# Saccharomyces cerevisiae MHF2 Inner kinetochore subunit MHF2 [Q3E829]

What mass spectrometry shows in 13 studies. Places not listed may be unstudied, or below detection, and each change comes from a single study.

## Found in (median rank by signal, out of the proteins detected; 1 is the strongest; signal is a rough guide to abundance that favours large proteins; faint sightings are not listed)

cultured cells	no. 1800 of 3600 (10 studies, middle half 1400 to 2400)

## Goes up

tunicamycin (4 h) vs untreated, in wild-type Saccharomyces cerevisiae cells grown in SCD medium: 1.5x (n=4)
nitrogen limitation (C/N 30) vs carbon limitation, in Saccharomyces cerevisiae chemostat cultures at dilution rate 0.2 per hour: 2.4x (n=2)
nitrogen limitation (C/N 50) vs carbon limitation, in Saccharomyces cerevisiae chemostat cultures at dilution rate 0.2 per hour: 2.2x (n=2)
desiccated and rehydrated soluble fraction vs total lysate, in clarified lysate of Saccharomyces cerevisiae BY4742 cells from log-phase culture: 1.7x (n=3)

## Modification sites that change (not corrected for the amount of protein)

S60 phosphorylation (Q3E829): 8 days of starvation vs exponential growth, both untreated, in Saccharomyces cerevisiae cells grown in SD medium: quantified only in day 8 untreated (n=3)